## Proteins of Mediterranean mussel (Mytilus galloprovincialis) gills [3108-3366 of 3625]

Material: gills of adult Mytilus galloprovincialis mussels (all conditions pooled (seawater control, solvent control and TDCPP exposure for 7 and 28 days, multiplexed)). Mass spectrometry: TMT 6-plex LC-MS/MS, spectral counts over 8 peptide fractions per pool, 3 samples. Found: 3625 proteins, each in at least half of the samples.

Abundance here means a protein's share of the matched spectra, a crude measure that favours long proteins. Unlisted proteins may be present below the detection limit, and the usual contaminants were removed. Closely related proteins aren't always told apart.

MGAL_10B087910 (Spermatid perinuclear RNA-binding protein): 45 ppm; MGAL_10B063663 (FERM domain-containing protein 8): 45 ppm; MGAL_10B050110 (Electron transfer flavoprotein-ubiquinone oxidoreductase): 45 ppm; MGAL_10B026395 (Tight junction protein 1): 45 ppm; MGAL_10B036867 (Uncharacterized protein): 45 ppm; MGAL_10B050010 (Dynein heavy chain, axonemal): 45 ppm; MGAL_10B074238 (Retinol dehydrogenase 12): 45 ppm; MGAL_10B038034 (Actin beta/gamma 1): 45 ppm; MGAL_10B038570 (Serpin B): 45 ppm; MGAL_10B040514 (Uncharacterized protein): 45 ppm; MGAL_10B064333 (Sodium channel and clathrin linker 1): 45 ppm; MGAL_10B065752 (Thiaminase-2/PQQC domain-containing protein): 45 ppm; MGAL_10B074844 (Uncharacterized protein): 45 ppm; MGAL_10B013924 (Lysosomal Pro-X carboxypeptidase): 45 ppm; MGAL_10B084002 (Apextrin C-terminal domain-containing protein): 45 ppm; MGAL_10B064973 (Uncharacterized protein): 45 ppm; MGAL_10B047210 (Nuclear pore complex protein Nup205): 45 ppm; MGAL_10B011849 (Protein odr-4 homolog): 45 ppm; MGAL_10B024445 (Transcriptional coactivator YAP1): 45 ppm; MGAL_10B062908 (EF-hand domain-containing protein): 45 ppm; MGAL_10B090361 (WW domain-binding protein 11): 45 ppm; MGAL_10B018540 (CAAX prenyl protease): 45 ppm; MGAL_10B029430 (Protein phosphatase 1 regulatory subunit 36): 45 ppm; MGAL_10B050005 (Uncharacterized protein): 45 ppm; MGAL_10B010067 (Uncharacterized protein): 45 ppm; MGAL_10B021888 (IQ domain-containing protein K): 45 ppm; MGAL_10B037013 (DDHD domain-containing protein): 45 ppm; MGAL_10B051169 (Uncharacterized protein): 45 ppm.
MGAL_10B010372 (Smoothelin): 45 ppm; MGAL_10B081831 (Lysosomal alpha-glucosidase): 45 ppm; MGAL_10B060260 (Integrin alpha-2 domain-containing protein): 45 ppm; MGAL_10B036936 (MACPF domain-containing protein): 45 ppm; MGAL_10B090015 (Dynein heavy chain tail domain-containing protein): 45 ppm; MGAL_10B068206 (B box-type domain-containing protein): 45 ppm; MGAL_10B004817 (Syntaxin 1A): 45 ppm; MGAL_10B075860 (Band 7 domain-containing protein): 45 ppm; MGAL_10B044022 (DNA-directed RNA polymerase subunit): 45 ppm; MGAL_10B078972 (Solute carrier family 8 (Sodium/calcium exchanger)): 45 ppm; MGAL_10B084801 (Uncharacterized protein): 45 ppm; MGAL_10B082784 (Leucine-rich repeat-containing protein 43): 45 ppm; MGAL_10B013385 (DCC-interacting protein 13 alpha): 45 ppm; MGAL_10B074330 (Phospholipase D3/4): 45 ppm; MGAL_10B090674 (Caspase 2): 45 ppm; MGAL_10B094337 (ATP-dependent RNA helicase DDX1): 45 ppm; MGAL_10B047925 (Ras GTPase-activating protein 1): 45 ppm; MGAL_10B074001 (DNA replication licensing factor MCM4): 45 ppm; MGAL_10B019695 (Tudor domain-containing protein 1/4/6/7): 45 ppm; MGAL_10B063059 (Pre-mRNA-splicing factor SYF1): 45 ppm; MGAL_10B024921 (CW-type domain-containing protein): 45 ppm; MGAL_10B010133 (Sugar phosphate phosphatase): 45 ppm; MGAL_10B004737 (MICOS complex subunit): 45 ppm; MGAL_10B002775 (EF-hand domain-containing protein): 45 ppm; MGAL_10B059464 (Uncharacterized protein): 45 ppm; MGAL_10B034962 (Leucyl aminopeptidase): 45 ppm; MGAL_10B061111 (F-box and WD-40 domain protein 1/11): 45 ppm; MGAL_10B044997 (Caspase 7): 45 ppm.
MGAL_10B087669 (Ubiquitin carboxyl-terminal hydrolase 47): 45 ppm, detected in 2 of 3; MGAL_10B017527 (Cullin-5): 44 ppm, detected in 2 of 3; MGAL_10B022069 (Heat shock 70kDa protein 5): 44 ppm, detected in 2 of 3; MGAL_10B046217 (Polypeptide N-acetylgalactosaminyltransferase): 44 ppm, detected in 2 of 3; MGAL_10B056640 (RNA polymerase II-associated protein 3): 44 ppm, detected in 2 of 3; MGAL_10B068570 (Calcium and integrin-binding protein 1): 44 ppm, detected in 2 of 3; MGAL_10B069851 (Misacylated tRNA(Ala) deacylase): 44 ppm, detected in 2 of 3; MGAL_10B054079 (Ion transport domain-containing protein): 44 ppm, detected in 2 of 3; MGAL_10B039428 (Short-chain collagen C4-like): 44 ppm, detected in 2 of 3; MGAL_10B041261 (Mitochondria-eating protein C-terminal domain-containing protein): 44 ppm, detected in 2 of 3; MGAL_10B073034 (Glypican 6): 44 ppm, detected in 2 of 3; MGAL_10B072787 (3-methylcrotonyl-CoA carboxylase beta subunit): 44 ppm, detected in 2 of 3; MGAL_10B064348 (3-hydroxybutyrate dehydrogenase): 44 ppm, detected in 2 of 3; MGAL_10B067588 (Ubiquitin-like domain-containing protein): 44 ppm, detected in 2 of 3; MGAL_10B043551 (Protein disulfide-isomerase A6): 44 ppm, detected in 2 of 3; MGAL_10B046794 (Uncharacterized protein): 44 ppm, detected in 2 of 3; A0SXG1 (Major vault protein): 44 ppm, detected in 2 of 3; MGAL_10B082314 (SMB domain-containing protein): 44 ppm, detected in 2 of 3; MGAL_10B092166 (Fibronectin type-III domain-containing protein): 44 ppm, detected in 2 of 3; MGAL_10B016198 (DUF4550 domain-containing protein): 44 ppm, detected in 2 of 3; MGAL_10B062209 (CDK5 regulatory subunit-associated protein 3): 44 ppm, detected in 2 of 3; MGAL_10B038026 (DNA-dependent protein kinase catalytic subunit): 44 ppm, detected in 2 of 3; MGAL_10B031346 (Translation initiation factor eIF2B subunit delta): 44 ppm, detected in 2 of 3; MGAL_10B012600 (Dynein assembly factor with WD repeat domains 1): 44 ppm, detected in 2 of 3; MGAL_10B090040 (Methionine synthase): 37 ppm, detected in 2 of 3; MGAL_10B015069 (Serpin B): 37 ppm, detected in 2 of 3; MGAL_10B063325 (Uncharacterized protein): 37 ppm, detected in 2 of 3; MGAL_10B082327 (Cilia- and flagella-associated protein 298): 37 ppm, detected in 2 of 3.
MGAL_10B049184 (Uncharacterized protein): 37 ppm, detected in 2 of 3; MGAL_10B093503 (Groucho/TLE N-terminal Q-rich domain-containing protein): 37 ppm, detected in 2 of 3; MGAL_10B001926 (Uncharacterized protein): 37 ppm, detected in 2 of 3; MGAL_10B011838 (L-serine ammonia-lyase): 37 ppm, detected in 2 of 3; MGAL_10B084069 (Acylamino-acid-releasing enzyme): 37 ppm, detected in 2 of 3; MGAL_10B090215 (Sister chromatid cohesion protein PDS5): 37 ppm, detected in 2 of 3; MGAL_10B009513 (GPR158/179 extracellular domain-containing protein): 37 ppm, detected in 2 of 3; MGAL_10B057181 (Arpin): 37 ppm, detected in 2 of 3; apelP (Apextrin-like protein): 37 ppm; MGAL_10B015643 (Chitinase): 37 ppm; MGAL_10B070100 (Myeloid differentiation primary response protein MyD88): 37 ppm; MGAL_10B054467 (Uncharacterized protein): 37 ppm; MGAL_10B026446 (choline-phosphate cytidylyltransferase): 37 ppm; MGAL_10B050469 (Pyridine nucleotide-disulfide oxidoreductase domain-containing protein 2): 37 ppm; MGAL_10B075634 (SEL1 protein): 37 ppm; MGAL_10B008277 (WH2 domain-containing protein): 37 ppm; MGAL_10B064223 (Sulfinoalanine decarboxylase): 37 ppm; MGAL_10B043196 (Golgin subfamily A member 2): 37 ppm; MGAL_10B073902 (GDP-fucose protein O-fucosyltransferase 2): 37 ppm; MGAL_10B073627 (Enoyl-CoA hydratase domain-containing protein 3, mitochondrial): 37 ppm; MGAL_10B057970 (ESCRT-I complex subunit MVB12): 37 ppm; MGAL_10B064320 (Glutathione S-transferase): 37 ppm; MGAL_10B046894 (DUF1772 domain-containing protein): 37 ppm; MGAL_10B083508 (E3 UFM1-protein ligase 1-like N-terminal domain-containing protein): 37 ppm; MGAL_10B055326 (Armadillo repeat-containing domain-containing protein): 37 ppm; MGAL_10B029571 (Neurotransmitter-gated ion-channel ligand-binding domain-containing protein): 37 ppm; MGAL_10B033149 (Dolichyl-diphosphooligosaccharide--protein glycosyltransferase subunit DAD1): 37 ppm; MGAL_10B006943 (Acylphosphatase): 37 ppm.
MGAL_10B032349 (Uncharacterized protein): 37 ppm; MGAL_10B081489 (Tubulin-specific chaperone E): 37 ppm; MGAL_10B012013 (Serine/arginine repetitive matrix protein 1): 37 ppm; MGAL_10B050414 (Signal recognition particle subunit SRP72): 37 ppm; MGAL_10B042361 (Metalloendopeptidase): 37 ppm; MGAL_10B070485 (Ubiquitin carboxyl-terminal hydrolase 9/24): 37 ppm; MGAL_10B008209 (SSD domain-containing protein): 37 ppm; MGAL_10B046717 (Non-canonical purine NTP phosphatase/PRRC1 domain-containing protein): 37 ppm; MGAL_10B076866 (Vitamin D3 24-hydroxylase): 37 ppm; MGAL_10B041103 (Galactose-1-phosphate uridylyltransferase): 37 ppm; MGAL_10B039257 (ADP-ribosylation factor 6): 37 ppm; MGAL_10B073829 (RNA helicase): 37 ppm; MGAL_10B033165 (Switch-associated protein 70): 37 ppm; MGAL_10B061977 (Neuronal calcium sensor 1): 37 ppm; MGAL_10B075600 (Uncharacterized protein): 37 ppm; MGAL_10B068743 (Methyltransferase): 37 ppm; MGAL_10B083996 (CTP synthase): 37 ppm; MGAL_10B083387 (Nephrocystin-1): 37 ppm; MGAL_10B091011 (DOMON domain-containing protein): 37 ppm; MGAL_10B004852 (NADAR domain-containing protein): 37 ppm; MGAL_10B024512 (Mitochondria-eating protein): 37 ppm; MGAL_10B078875 (UMP-CMP kinase 2, mitochondrial): 37 ppm; MGAL_10B000413 (Uncharacterized protein): 37 ppm; MGAL_10B077864 (Renalase): 37 ppm; MGAL_10B035298 (Ras association domain-containing protein 2/4): 37 ppm; MGAL_10B076108 (Complex III subunit 9): 37 ppm; MGAL_10B041699 (Heat shock 70 kDa protein): 37 ppm; MGAL_10B028963 (RING finger protein unkempt): 37 ppm.
MGAL_10B091535 (Translation initiation factor 5B): 37 ppm; MGAL_10B013693 (COP9 signalosome complex subunit 6): 37 ppm; MGAL_10B054684 (Uncharacterized protein): 37 ppm, detected in 2 of 3; MGAL_10B050813 (HD domain-containing protein): 37 ppm, detected in 2 of 3; MGAL_10B077728 (WWE domain-containing protein): 37 ppm, detected in 2 of 3; MGAL_10B033289 (Uncharacterized protein): 37 ppm, detected in 2 of 3; MGAL_10B014158 (Peroxisomal 3,2-trans-enoyl-CoA isomerase): 37 ppm, detected in 2 of 3; MGAL_10B053659 (Protein kinase domain-containing protein): 37 ppm, detected in 2 of 3; MGAL_10B056967 (Caspase family p20 domain-containing protein): 37 ppm, detected in 2 of 3; MGAL_10B041047 (EF-hand domain-containing protein): 37 ppm, detected in 2 of 3; MGAL_10B033180 (Uncharacterized protein): 37 ppm, detected in 2 of 3; MGAL_10B047753 (Uncharacterized protein): 37 ppm, detected in 2 of 3; AM593_09044 (GTP-binding protein 1): 37 ppm, detected in 2 of 3; MGAL_10B076769 (Mediator of RNA polymerase II transcription subunit 14): 37 ppm, detected in 2 of 3; MGAL_10B042434 (beta-N-acetylhexosaminidase): 37 ppm, detected in 2 of 3; MGAL_10B075946 (Phosphoglucomutase / phosphopentomutase): 37 ppm, detected in 2 of 3; MGAL_10B027878 (Ran GTPase-activating protein 1): 36 ppm, detected in 2 of 3; MGAL_10B012100 (Afadin): 36 ppm, detected in 2 of 3; MGAL_10B040373 (Fibrinogen C-terminal domain-containing protein): 36 ppm, detected in 2 of 3; MGAL_10B073801 (EGF-like domain-containing protein): 36 ppm, detected in 2 of 3; MGAL_10B030688 (Transmembrane protein 173): 36 ppm, detected in 2 of 3; MGAL_10B080228 (DUF4773 domain-containing protein): 36 ppm; MGAL_10B004098 (RWD domain-containing protein): 36 ppm; MGAL_10B066858 (Uncharacterized protein): 36 ppm; MGAL_10B088486 (V-type H+-transporting ATPase S1 subunit): 36 ppm; MGAL_10B074317 (Caspase family p20 domain-containing protein): 36 ppm; MGAL_10B010238 (17beta-estradiol 17-dehydrogenase / very-long-chain 3-oxoacyl-CoA reductase): 36 ppm; MGAL_10B039153 (Peptidase S54 rhomboid domain-containing protein): 36 ppm.
MGAL_10B077281 (Uncharacterized protein): 36 ppm; MGAL_10B084321 (EF-hand domain-containing protein): 36 ppm; MGAL_10B012648 (Cysteine-rich PDZ-binding protein): 36 ppm; MGAL_10B036137 (Beta-galactosidase): 36 ppm; MGAL_10B046120 (Kinesin-like protein 6): 36 ppm; MGAL_10B035208 (ER membrane protein complex subunit 4): 36 ppm; MGAL_10B038602 (Importin-4): 36 ppm; MGAL_10B077131 (AP complex subunit sigma): 36 ppm; MGAL_10B066562 (Receptor ligand binding region domain-containing protein): 36 ppm; MGAL_10B044882 (COP9 signalosome complex subunit 8): 36 ppm; MGAL_10B074635 (non-specific serine/threonine protein kinase): 36 ppm; A0A286RMW2 (Myticalin D2): 36 ppm; MGAL_10B078788 (Checkpoint serine/threonine-protein kinase): 36 ppm; MGAL_10B009685 (Glutamate receptor, ionotropic, invertebrate): 36 ppm; MGAL_10B067768 (Translocon-associated protein subunit gamma): 36 ppm; MGAL_10B043238 (Uncharacterized protein): 36 ppm; MGAL_10B041811 (Protein quiver): 36 ppm; MGAL_10B050370 (EF-hand domain-containing protein): 36 ppm; MGAL_10B038117 (Tripartite motif-containing protein 36): 36 ppm; MGAL_10B054923 (Cytochrome P450, family 3, subfamily A): 36 ppm; MGAL_10B052155 (Alcohol dehydrogenase-like C-terminal domain-containing protein): 36 ppm; MGAL_10B014992 (DUF19 domain-containing protein): 36 ppm; MGAL_10B059008 (Intersectin): 36 ppm; MGAL_10B021265 (Apextrin C-terminal domain-containing protein): 36 ppm; MGAL_10B082178 (FGFR1 oncogene partner 2 homolog): 36 ppm; MGAL_10B002033 (Translation initiation factor eIF2B subunit epsilon): 36 ppm; MGAL_10B075493 (Phosphoglycolate phosphatase): 36 ppm; MGAL_10B038610 (Dynactin subunit 1): 36 ppm.
MGAL_10B034841 (DUF19 domain-containing protein): 36 ppm; MGAL_10B028398 (Epithelial splicing regulatory protein 1/2): 36 ppm; MGAL_10B068831 (Meiosis expressed gene 1 protein homolog): 36 ppm; MGAL_10B003042 (FYVE, RhoGEF and PH domain containing 1): 36 ppm; MGAL_10B083836 (Serine/threonine/tyrosine-interacting-like protein 1): 36 ppm; MGAL_10B058849 (Breakpoint cluster region protein): 36 ppm; MGAL_10B018860 (Peroxisomal trans-2-enoyl-CoA reductase): 36 ppm; MGAL_10B022528 (Alpha-1,3/1,6-mannosyltransferase ALG2): 36 ppm; MGAL_10B045109 (B9 domain-containing protein 2): 36 ppm; MGAL_10B020026 (Fucose mutarotase): 36 ppm; AM593_05258 (SEA domain-containing protein): 36 ppm; MGAL_10B081069 (DUF19 domain-containing protein): 36 ppm; AM593_06359 (CH-like domain-containing protein): 36 ppm; AM593_08724 (Uncharacterized protein): 36 ppm; MGAL_10B093060 (Nuclear pore complex protein Nup62): 36 ppm; MGAL_10B078779 (Uncharacterized protein): 36 ppm; AM593_00500 (EMAL6 protein): 36 ppm; MGAL_10B046487 (WW domain-containing oxidoreductase): 36 ppm; MGAL_10B085439 (Uncharacterized protein): 36 ppm; MGAL_10B083849 (Lipocalin/cytosolic fatty-acid binding domain-containing protein): 36 ppm; AM593_05223 (Uncharacterized protein): 36 ppm; AM593_00717 (Caveolin): 36 ppm; MGAL_10B039675 (WSC domain-containing protein): 36 ppm; MGAL_10B010155 (Short-chain collagen C4-like): 36 ppm; MGAL_10B066412 (2Fe-2S ferredoxin-type domain-containing protein): 36 ppm; MGAL_10B020735 (Aminopeptidase B): 36 ppm; MGAL_10B050764 (ADP-ribosylation factor-like protein 15): 36 ppm; MGAL_10B063054 (maleylacetoacetate isomerase): 36 ppm.
MGAL_10B042676 (Iron-sulfur cluster assembly enzyme ISCU): 36 ppm; MGAL_10B008533 (Uncharacterized protein): 36 ppm; MGAL_10B089103 (Iron-binding zinc finger CDGSH type domain-containing protein): 36 ppm; MGAL_10B047724 (Splicing factor 3B subunit 2): 36 ppm; MGAL_10B068111 (EGF-like domain-containing protein): 36 ppm; MGAL_10B049448 (Uncharacterized protein): 36 ppm; MGAL_10B061984 (TIR domain-containing protein): 36 ppm; MGAL_10B083116 (Uncharacterized protein): 36 ppm; MGAL_10B041513 (Tetratricopeptide repeat protein 5 OB fold domain-containing protein): 36 ppm; MGAL_10B028690 (UBA domain-containing protein): 36 ppm; MGAL_10B063269 (Glutamate--cysteine ligase): 36 ppm; MGAL_10B022895 (V-type H+-transporting ATPase subunit H): 36 ppm; MGAL_10B094152 (COUP transcription factor 2): 36 ppm; MGAL_10B064184 (Fibronectin type-III domain-containing protein): 36 ppm; MGAL_10B029558 (ACB domain-containing protein): 36 ppm; MGAL_10B078096 (Uncharacterized protein): 36 ppm; MGAL_10B086114 (Bardet-Biedl syndrome 7 protein homolog): 36 ppm; MGAL_10B035248 (Splicing factor 3A subunit 2): 36 ppm; MGAL_10B091485 (Uncharacterized protein): 36 ppm; MGAL_10B022933 (Uncharacterized protein): 36 ppm; MGAL_10B068534 (TIR domain-containing protein): 36 ppm; A0A126Q9B1 (CCR4-NOT transcription complex subunit 3): 36 ppm; MGAL_10B070145 (Uncharacterized protein): 36 ppm; MGAL_10B047983 (Ferritin): 36 ppm; MGAL_10B090030 (Serine/threonine-protein kinase mTOR): 36 ppm; MGAL_10B006005 (Uncharacterized protein): 36 ppm; MGAL_10B041705 (Fibrinogen C-terminal domain-containing protein): 36 ppm; MGAL_10B025704 (Lysophosphatidic acid phosphatase type 6): 36 ppm.
MGAL_10B007158 (Uncharacterized protein): 36 ppm; MGAL_10B036839 (Oxysterol-binding protein 1): 36 ppm; MGAL_10B031336 (B box-type domain-containing protein): 36 ppm; MGAL_10B070445 (Novel STAND NTPase 3 domain-containing protein): 36 ppm; MGAL_10B043604 (KN motif and ankyrin repeat domain-containing protein 1): 36 ppm; MGAL_10B051408 (Erythrocyte band 7 integral membrane protein): 36 ppm; MGAL_10B059946 (RING-type E3 ubiquitin transferase): 36 ppm.